# Glycine max LOC100800509 – Aminomethyltransferase [I1MFI3]

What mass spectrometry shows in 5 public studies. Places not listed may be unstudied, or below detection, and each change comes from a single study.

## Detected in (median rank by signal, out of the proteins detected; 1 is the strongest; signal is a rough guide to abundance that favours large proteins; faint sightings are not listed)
- leaf (Glycine max with Tetranychus urticae); rank 30 of 840 (1 study)
- root; rank 500 of 5500 (1 study)
- alternative protein food; rank 960 of 4300 (1 study)
- tofu; rank 780 of 1300 (1 study)
- seed; rank 2300 of 3500 (1 study)